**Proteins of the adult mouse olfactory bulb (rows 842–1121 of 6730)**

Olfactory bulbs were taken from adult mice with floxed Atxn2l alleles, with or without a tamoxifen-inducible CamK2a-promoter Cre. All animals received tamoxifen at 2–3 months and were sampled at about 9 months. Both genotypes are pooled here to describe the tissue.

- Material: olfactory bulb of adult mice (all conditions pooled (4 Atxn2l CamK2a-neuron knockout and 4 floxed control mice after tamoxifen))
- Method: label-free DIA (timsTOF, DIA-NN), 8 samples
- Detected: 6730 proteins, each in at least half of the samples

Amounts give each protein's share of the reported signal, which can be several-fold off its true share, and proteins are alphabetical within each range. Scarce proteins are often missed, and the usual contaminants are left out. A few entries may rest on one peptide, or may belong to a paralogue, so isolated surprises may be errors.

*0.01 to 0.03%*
ACADM; ACAN; ACO1; ACSL6; ACTR10; ADCY5; ADK; AGK; AHSA1; ALYREF; AMPD2; ANK3; ANKS1B; ANP32E; AP3D1; API5; APP; APPL1; ARPC1A; ARPP21; ASPA; ASPSCR1; ATP5PD; BANF1; BASP1.
BLMH; BTBD17; BTF3L4; CACNG8; CACYBP; CADM3; CAPRIN1; CAPZA1; CCAR2; CCDC50; CCDC88A; CD47; CDC42SE2; CDH13; CDV3; CIAPIN1; CKAP5; CLINT1; CMAS; CNDP2; CNN3; COPS4; COPS6; COX7C; CPSF7.
CRIP1; CRK; CSDE1; CSK; CSNK2A1; CTBP1; DARS1; DCTN3; DCTN4; DDAH2; DDX17; DECR1; DIRAS2; DLG2; DLGAP1; DNM2; DNM3; DTD1; EIF2S1; EIF3D; EIF3J; EIF4A1; EIF4A3; EML2; ENSA.
EPDR1; EZR; FABP3; FAHD2B; FAM98B; FASN; FAU; FBXL16; FLNA; FXR1; FXR2; G6PD; GABARAPL1; GDAP1; GJA1; GMPS; GNAS; GNAZ; GNB5; GNG12; GNG5; GPRIN1; GPS1; GRIN2B; GRM3.
HDGFL3; HMGCS1; HNRNPA0; HSD17B10; HSDL2; HSPA12B; HSPA1L; HSPA4L; HSPE1; HYOU1; ILF3; IMPDH1; INPP4A; IQSEC2; KCNA2; KCNAB2; KCTD16; KIF2A; KIF5C; KLC2; L1CAM; LANCL2; LCMT1; LIN7C; LMNB2.
LONP1; LRP1; LRPPRC; MACF1; MACROH2A2; MADD; MAGI1; MAP2K4; MAP4; MAPK10; MAPRE1; MARCKSL1; MARK2; MAT2B; MCU; MINDY2; MINK1; MIX23; MRAS; MRPL16; MSN; MYCBP2; MYO18A; NARS1; NCAN.
NDUFB3; NDUFB8; NDUFS8; NFU1; NGEF; NIPSNAP2; NOP58; NSFL1C; NUCB1; NUTF2; OXR1; PABPC1; PACS1; PACSIN2; PAFAH1B3; PAICS; PBX1; PCBP3; PCK2; PDCD5; PDXK; PEPD; PFDN6; PFKL; PGP.
PHACTR1; PKNOX2; PLEC; PMM2; POR; PPFIA3; PPP1R1A; PPP1R1B; PPP1R9A; PPP5C; PPP6R2; PRKAR1A; PRKCA; PRKCB; PRMT1; PRPSAP1; PRPSAP2; PRUNE2; PSAP; PSMB3; PSMB4; PSMB5; PSMC1; PSMC4; PSMD3.
PSMD7; PSME2; PSPC1; PTBP2; PTK2B; PTPRZ1; PURB; PVALB; PYGM; RAB11B; RAB21; RAB35; RAB3D; RAB5B; RAD23A; RALB; RANGAP1; RAP2B; RARS1; RASAL3; RDX; RHEB; RPL14; RPL24; RPL36.
RPN2; RPS15; RPS21; RRBP1; RTRAF; RUVBL2; SAE1; SAG; SEC31A; SGIP1; SGTA; SH3BGRL; SH3BGRL3; SLC12A2; SLC25A18; SLC8A1; SMC1A; SMS; SNRPD1; SOD1; SRCIN1; SRP72; SRSF7; STAM; STX6.
STXBP6; SUB1; SUMO2; SYNCRIP; SYNPO; SYT7; THEM4; THRAP3; TIMM9; TINAGL1; TLN1; TMEM65; TMPO; TMX4; TOLLIP; TPD52; TPP2; TRIM2; TRIM9; TTC7B; TXN2; UBA3; UBE2O; UCHL3; USP24.
VAT1; VAT1L; VBP1; WDR13; YKT6.